## Mycobacterium tuberculosis cspA (Probable cold shock protein A) [P9WP75]

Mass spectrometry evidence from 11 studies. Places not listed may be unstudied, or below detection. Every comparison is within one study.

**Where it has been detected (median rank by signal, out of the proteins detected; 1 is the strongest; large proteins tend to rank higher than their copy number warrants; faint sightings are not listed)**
cultured cells [rank 120 of 2100 (10 studies, middle half 49 to 640)]

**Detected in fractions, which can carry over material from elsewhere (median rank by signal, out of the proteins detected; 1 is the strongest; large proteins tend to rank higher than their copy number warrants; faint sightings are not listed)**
cultured cells, culture medium [rank 27 of 760 (2 studies, 19 to 35)]

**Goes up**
culture filtrate of Mycobacterium tuberculosis clinical isolate S169 cultures; acid stress pH 4.5 vs pH 6.5: 1.6× (n=3)

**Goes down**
cell lysate of Mycobacterium tuberculosis clinical isolate S169 cultures; acid stress pH 4.5 vs pH 6.5: 1.7× (n=3)